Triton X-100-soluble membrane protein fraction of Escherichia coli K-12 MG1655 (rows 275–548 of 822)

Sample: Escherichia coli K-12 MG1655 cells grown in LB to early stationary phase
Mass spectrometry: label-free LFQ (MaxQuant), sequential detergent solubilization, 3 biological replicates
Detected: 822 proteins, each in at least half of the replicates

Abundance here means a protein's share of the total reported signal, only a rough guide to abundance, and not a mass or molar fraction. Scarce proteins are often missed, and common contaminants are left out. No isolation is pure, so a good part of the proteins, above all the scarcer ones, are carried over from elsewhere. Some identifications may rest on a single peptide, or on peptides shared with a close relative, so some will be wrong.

Large ribosomal subunit protein bL31 (rpmE)	520 ppm, found in 2 of 3
DNA-binding transcriptional dual regulator CRP (crp)	510 ppm
Uncharacterized lipoprotein YgdI (ygdI)	500 ppm
Alanine--tRNA ligase (alaS)	500 ppm
Cardiolipin synthase A (clsA)	490 ppm
Cell shape-determining protein MreC (mreC)	490 ppm
Outer membrane lipoprotein RcsF (rcsF)	490 ppm
Isocitrate lyase (aceA)	480 ppm
Dihydrolipoyllysine-residue succinyltransferase component of 2-oxoglutarate dehydrogenase complex (sucB)	470 ppm
Ribosome-associated ATPase (rbbA)	470 ppm
Large ribosomal subunit protein bL28 (rpmB)	470 ppm, found in 2 of 3
Phosphoglycerol transferase I (mdoB)	470 ppm
NADH-quinone oxidoreductase subunit H (nuoH)	470 ppm
Protein AsmA (asmA)	470 ppm
Aspartate ammonia-lyase (aspA)	470 ppm
Cyclopropane-fatty-acyl-phospholipid synthase (cfa)	460 ppm
Maltose operon periplasmic protein (malM)	460 ppm
Uncharacterized oxidoreductase YbbO (ybbO)	460 ppm
Glutathione/L-cysteine transport system ATP-binding/permease protein CydD (cydD)	460 ppm
Lipid A biosynthesis myristoyltransferase (lpxM)	450 ppm
Glutathione/L-cysteine transport system ATP-binding/permease protein CydC (cydC)	450 ppm
Glucans biosynthesis protein G (mdoG)	450 ppm
Lipoprotein-releasing system transmembrane protein LolC (lolC)	440 ppm
Biotin carboxylase (accC)	440 ppm
Inner membrane protein YlaC (ylaC)	440 ppm
Putative reactive intermediate deaminase TdcF (tdcF)	440 ppm
Mechanosensing system component YbdG (ybdG)	430 ppm
Acyl-coenzyme A dehydrogenase (fadE)	430 ppm
L-2-hydroxyglutarate dehydrogenase (lhgD)	430 ppm
Intermembrane transport protein PqiB (pqiB)	430 ppm
Lipopolysaccharide export system permease protein LptF (lptF)	430 ppm
Bifunctional protein HldE (hldE)	430 ppm
Galactitol 1-phosphate 5-dehydrogenase (gatD)	430 ppm
Small ribosomal subunit protein uS8 (rpsH)	420 ppm
Small ribosomal subunit protein bS1 (rpsA)	420 ppm
Lipoprotein-releasing system ATP-binding protein LolD (lolD)	420 ppm
RNA polymerase sigma factor RpoS (rpoS)	420 ppm
Lipid A biosynthesis lauroyltransferase (lpxL)	420 ppm
Fructose-bisphosphate aldolase class 1 (fbaB)	420 ppm
Dipeptide transport ATP-binding protein DppD (dppD)	410 ppm
Phosphoglycerate kinase (pgk)	410 ppm
Ubiquinone/menaquinone biosynthesis C-methyltransferase UbiE (ubiE)	410 ppm
Lipopolysaccharide export system permease protein LptG (lptG)	410 ppm
Nucleoside-specific channel-forming protein Tsx (tsx)	400 ppm
Phosphoenolpyruvate synthase (ppsA)	400 ppm
2-oxoglutarate dehydrogenase E1 component (sucA)	390 ppm
Aerobic respiration control sensor protein ArcB (arcB)	390 ppm
Phosphate import ATP-binding protein PstB (pstB)	390 ppm
1-acyl-sn-glycerol-3-phosphate acyltransferase (plsC)	390 ppm
Inner membrane protein YhjD (yhjD)	380 ppm
Uncharacterized ABC transporter ATP-binding protein YadG (yadG)	380 ppm
Low affinity tryptophan permease (tnaB)	380 ppm, found in 2 of 3
Cell division protein FtsX (ftsX)	380 ppm
Anaerobic glycerol-3-phosphate dehydrogenase subunit A (glpA)	370 ppm
Lipid A 1-diphosphate synthase (lpxT)	370 ppm
Sensor histidine kinase CpxA (cpxA)	370 ppm
Inner membrane protein YccF (yccF)	370 ppm
Translocation and assembly module subunit TamB (tamB)	370 ppm
30S ribosome-binding factor (rbfA)	370 ppm
Intermembrane phospholipid transport system lipoprotein MlaA (mlaA)	370 ppm
Uncharacterized ABC transporter ATP-binding protein YejF (yejF)	360 ppm
Tol-Pal system protein TolQ (tolQ)	360 ppm
Protein QmcA (qmcA)	360 ppm
Methionine import ATP-binding protein MetN (metN)	350 ppm
Magnesium transport protein CorA (corA)	350 ppm
Large ribosomal subunit protein uL2 (rplB)	350 ppm
UPF0283 membrane protein YcjF (ycjF)	350 ppm
Arginine transport ATP-binding protein ArtP (artP)	340 ppm
Phospholipase A1 (pldA)	340 ppm
Inner membrane protein YedI (yedI)	340 ppm
DNA-directed RNA polymerase subunit alpha (rpoA)	340 ppm
Phosphotransferase RcsD (rcsD)	340 ppm
Glucose-1-phosphatase (agp)	340 ppm
Dipeptide transport ATP-binding protein DppF (dppF)	330 ppm
Cell division protein DedD (dedD)	330 ppm
PFL-like enzyme TdcE (tdcE)	330 ppm
Respiratory nitrate reductase 1 gamma chain (narI)	330 ppm
Lipoprotein-releasing system transmembrane protein LolE (lolE)	330 ppm
Protease 7 (ompT)	330 ppm
Small ribosomal subunit protein bS6 (rpsF)	320 ppm
Nitrate/nitrite antiporter NarK (narK)	320 ppm
Glycine--tRNA ligase alpha subunit (glyQ)	320 ppm
Cell division protein YtfB (ytfB)	320 ppm
Uncharacterized protein YpfJ (ypfJ)	320 ppm
Sodium/proline symporter (putP)	320 ppm
Serine endoprotease DegS (degS)	310 ppm
DNA gyrase subunit B (gyrB)	310 ppm
ECA polysaccharide chain length modulation protein (wzzE)	310 ppm
Transcriptional regulatory protein RcsB (rcsB)	310 ppm
Sigma-E factor regulatory protein RseB (rseB)	310 ppm
Small heat shock protein IbpB (ibpB)	310 ppm
Maltoporin (lamB)	310 ppm
Respiratory nitrate reductase 2 alpha chain (narZ)	310 ppm
Lipopolysaccharide assembly protein A (lapA)	300 ppm
Sec-independent protein translocase protein TatE (tatE)	300 ppm
Dipeptide-binding protein (dppA)	300 ppm
Vitamin B12 transporter BtuB (btuB)	300 ppm
Large ribosomal subunit protein uL23 (rplW)	290 ppm
Chaperone protein HtpG (htpG)	290 ppm
Uncharacterized lipoprotein YbaY (ybaY)	290 ppm
Uncharacterized protein YggT (yggT)	280 ppm
Probable protease SohB (sohB)	280 ppm
Phosphatidylglycerophosphatase C (pgpC)	280 ppm
Apolipoprotein N-acyltransferase (lnt)	280 ppm
Chromosomal replication initiator protein DnaA (dnaA)	280 ppm
Large ribosomal subunit protein bL33 (rpmG)	280 ppm
Protein AmpE (ampE)	280 ppm
Biopolymer transport protein ExbB (exbB)	280 ppm
Uncharacterized protein YjiN (yjiN)	270 ppm
Transcription termination/antitermination protein NusG (nusG)	270 ppm
Multidrug resistance-like ATP-binding protein MdlB (mdlB)	270 ppm
Tail-specific protease (prc)	270 ppm
Chaperone protein ClpB (clpB)	270 ppm
Uncharacterized transporter YfbS (yfbS)	270 ppm
Intermembrane phospholipid transport system ATP-binding protein MlaF (mlaF)	260 ppm
Outer membrane porin C (ompC)	260 ppm
Periplasmic nitrate reductase (napA)	260 ppm
Mechanosensitive channel MscK (mscK)	260 ppm
Citrate synthase (gltA)	260 ppm
Transcription termination factor Rho (rho)	260 ppm
ECF RNA polymerase sigma-E factor (rpoE)	250 ppm
Outer membrane protein X (ompX)	250 ppm, found in 2 of 3
UPF0053 protein YegH (yegH)	250 ppm
Small ribosomal subunit protein uS11 (rpsK)	250 ppm
Uncharacterized Na(+)/H(+) exchanger YjcE (yjcE)	250 ppm
Osmotically-inducible protein Y (osmY)	250 ppm
PTS system mannose-specific EIIC component (manY)	250 ppm
Uncharacterized protein YjgR (yjgR)	250 ppm, found in 2 of 3
Ribose import binding protein RbsB (rbsB)	250 ppm
UPF0325 protein YaeH (yaeH)	240 ppm
Flagellar regulator flk (flk)	240 ppm
Bacterial non-heme ferritin (ftnA)	240 ppm
Translation initiation factor IF-3 (infC)	240 ppm
Phage shock protein B (pspB)	240 ppm
Thiosulfate sulfurtransferase YgaP (ygaP)	240 ppm
Intermembrane phospholipid transport system binding protein MlaB (mlaB)	240 ppm
Uncharacterized protein YibT (yibT)	230 ppm
Phospho-N-acetylmuramoyl-pentapeptide-transferase (mraY)	230 ppm
Lipoprotein NlpI (nlpI)	230 ppm
PTS system galactitol-specific EIIA component (gatA)	230 ppm
UPF0145 protein YbjQ (ybjQ)	230 ppm
Colicin I receptor (cirA)	220 ppm
Lipopolysaccharide assembly protein B (lapB)	220 ppm
Polyamine export protein (paeA)	220 ppm
Protoporphyrinogen IX dehydrogenase [quinone] (hemG)	220 ppm
Probable cyclic di-GMP phosphodiesterase PdeN (pdeN)	220 ppm
NADH-quinone oxidoreductase subunit M (nuoM)	220 ppm, found in 2 of 3
Sensor histidine kinase RcsC (rcsC)	210 ppm
Pyruvate kinase II (pykA)	210 ppm
Large ribosomal subunit protein uL16 (rplP)	210 ppm
Phosphate acetyltransferase (pta)	210 ppm
Cell division protein FtsN (ftsN)	210 ppm
Low affinity potassium transport system protein Kup (kup)	210 ppm
D-malate dehydrogenase [decarboxylating] (dmlA)	210 ppm
Miniconductance mechanosensitive channel MscM (mscM)	200 ppm
Putative lipoprotein AcfD homolog (yghJ)	200 ppm
Uncharacterized protein YqjK (yqjK)	200 ppm
Thiol:disulfide interchange protein DsbD (dsbD)	200 ppm
Endolytic murein transglycosylase (mltG)	200 ppm
Single-stranded DNA-binding protein (ssb)	200 ppm
UTP--glucose-1-phosphate uridylyltransferase (galF)	200 ppm
D-serine/D-alanine/glycine transporter (cycA)	200 ppm
Alkyl hydroperoxide reductase C (ahpC)	200 ppm
Cell division ATP-binding protein FtsE (ftsE)	190 ppm
Lipoprotein 28 (nlpA)	190 ppm
Sialic acid transporter NanT (nanT)	190 ppm
Nucleoside permease NupC (nupC)	190 ppm
Pole-localizer protein TmaR (tmaR)	190 ppm
Anti-sigma-E factor RseA (rseA)	190 ppm
Transaldolase B (talB)	190 ppm
Zinc transport protein ZntB (zntB)	190 ppm
Sensor protein EvgS (evgS)	190 ppm
Putative transport protein YidE (yidE)	190 ppm
Small ribosomal subunit protein uS13 (rpsM)	190 ppm
3-hydroxydecanoyl-[acyl-carrier-protein] dehydratase (fabA)	180 ppm
Lipopolysaccharide export system protein LptC (lptC)	180 ppm
Elongation factor P (efp)	180 ppm
Protein YdhQ (ydhQ)	180 ppm
Sulfate transporter CysZ (cysZ)	180 ppm
Probable protein kinase UbiB (ubiB)	180 ppm
Alpha-ketoglutarate permease (kgtP)	180 ppm
UPF0716 protein FxsA (fxsA)	180 ppm
HTH-type transcriptional regulator MalT (malT)	180 ppm
Inosine-5'-monophosphate dehydrogenase (guaB)	180 ppm
Inducible lysine decarboxylase (cadA)	180 ppm
DNA-binding transcriptional repressor Mlc (mlc)	180 ppm
Serine transporter SdaC (sdaC)	180 ppm
DNA-binding protein HU-alpha (hupA)	180 ppm
Uncharacterized lipoprotein YeaY (yeaY)	180 ppm
Biopolymer transport protein ExbD (exbD)	170 ppm
Probable transporter YedE (yedE)	170 ppm
Macrodomain Ori protein (maoP)	170 ppm
RNA polymerase sigma factor RpoD (rpoD)	170 ppm
2-octaprenylphenol hydroxylase (ubiI)	170 ppm
Tol-Pal system protein TolR (tolR)	170 ppm
Cellulose biosynthesis protein BcsG (bcsG)	170 ppm
Low-affinity gluconate transporter (gntU)	170 ppm
Selenide, water dikinase (selD)	170 ppm
Universal stress protein A (uspA)	170 ppm
Uncharacterized lipoprotein YgdR (ygdR)	170 ppm, found in 2 of 3
Dipeptide and tripeptide permease A (dtpA)	170 ppm
Fructose-bisphosphate aldolase class 2 (fbaA)	170 ppm
L-aspartate oxidase (nadB)	170 ppm
Glycolate oxidase subunit GlcD (glcD)	170 ppm
Lysine-specific permease LysP (lysP)	170 ppm
Intermembrane transport lipoprotein PqiC (pqiC)	160 ppm
Uncharacterized sulfatase YdeN (ydeN)	160 ppm
3-demethoxyubiquinol 3-hydroxylase (ubiF)	160 ppm
Lipophilic envelope-spanning tunnel protein B (letB)	150 ppm
Catalase-peroxidase (katG)	150 ppm
Sensor protein PhoQ (phoQ)	150 ppm
Lipopolysaccharide 1,2-glucosyltransferase (waaJ)	150 ppm
ATP-dependent dethiobiotin synthetase BioD 2 (bioD2)	150 ppm
Ferrochelatase (hemH)	150 ppm
Translocation and assembly module subunit TamA (tamA)	150 ppm
Co-chaperone protein DjlA (djlA)	150 ppm
Glycine betaine/proline betaine transport system permease protein ProW (proW)	150 ppm
Inner membrane transport protein YqeG (yqeG)	150 ppm
L-cystine transporter TcyP (tcyP)	150 ppm
Signaling pathway modulator ZraP (zraP)	150 ppm
Anaerobic C4-dicarboxylate transporter DcuC (dcuC)	150 ppm
Lon protease (lon)	150 ppm
Aconitate hydratase B (acnB)	150 ppm
Cell division protein FtsL (ftsL)	150 ppm
Stationary-phase-induced ribosome-associated protein (sra)	150 ppm, found in 2 of 3
Bifunctional aspartokinase/homoserine dehydrogenase 1 (thrA)	140 ppm
Pyruvate kinase I (pykF)	140 ppm
Glutamine synthetase (glnA)	140 ppm
Nucleotide-binding protein YajQ (yajQ)	140 ppm
Aconitate hydratase A (acnA)	140 ppm
Protein GrpE (grpE)	140 ppm
Cytochrome c-type biogenesis protein CcmE (ccmE)	140 ppm
Inner membrane protein YccS (yccS)	140 ppm
Uncharacterized protein YidQ (yidQ)	140 ppm
Probable galactarate/D-glucarate transporter GarP (garP)	140 ppm
Ribosome-associated inhibitor A (raiA)	140 ppm
NADH-quinone oxidoreductase subunit K (nuoK)	140 ppm, found in 2 of 3
Uncharacterized lipoprotein YajI (yajI)	140 ppm
Penicillin-binding protein 1B (mrcB)	130 ppm
LPS-assembly lipoprotein LptM (lptM)	130 ppm, found in 2 of 3
Cell division coordinator CpoB (cpoB)	130 ppm
Inorganic pyrophosphatase (ppa)	130 ppm
Uncharacterized protein YjiH (yjiH)	130 ppm, found in 2 of 3
Putative ABC transporter periplasmic-binding protein YcjN (ycjN)	130 ppm
Cytochrome c-type biogenesis protein CcmH (ccmH)	130 ppm
Cell division protein FtsQ (ftsQ)	130 ppm
Nitrate/nitrite sensor protein NarX (narX)	130 ppm
Protein DedA (dedA)	130 ppm
Uncharacterized protein YbeL (ybeL)	130 ppm, found in 2 of 3
NAD(P)H dehydrogenase (quinone) (wrbA)	130 ppm
Cell division protein FtsA (ftsA)	130 ppm
UPF0257 lipoprotein YnfC (ynfC)	130 ppm
Thiol:disulfide interchange protein DsbA (dsbA)	130 ppm
Murein hydrolase activator EnvC (envC)	130 ppm
Dipeptide transport system permease protein DppC (dppC)	130 ppm, found in 2 of 3
Triosephosphate isomerase (tpiA)	120 ppm
Galactose/methyl galactoside import ATP-binding protein MglA (mglA)	120 ppm
Threonine--tRNA ligase (thrS)	120 ppm
Putative transport protein YbjL (ybjL)	120 ppm
Intermembrane phospholipid transporter YhdP (yhdP)	120 ppm
Periplasmic beta-glucosidase (bglX)	120 ppm
Probable multidrug ABC transporter ATP-binding protein YbhF (ybhF)	120 ppm
Spermidine/putrescine transport system permease protein PotC (potC)	120 ppm
Multidrug resistance protein MdtA (mdtA)	110 ppm
Tol-Pal system protein TolA (tolA)	110 ppm
Anaerobic glycerol-3-phosphate dehydrogenase subunit B (glpB)	110 ppm
Thiol peroxidase (tpx)	110 ppm
DNA-binding protein H-NS (hns)	110 ppm
Putative lipopolysaccharide heptosyltransferase 4 (waaU)	110 ppm
Probable ABC transporter periplasmic-binding protein SapA (sapA)	110 ppm
Lipopolysaccharide export system protein LptA (lptA)	110 ppm
Phosphate-specific transport system accessory protein PhoU (phoU)	110 ppm
Probable multidrug ABC transporter permease YbhR (ybhR)	110 ppm
Thioredoxin 1 (trxA)	110 ppm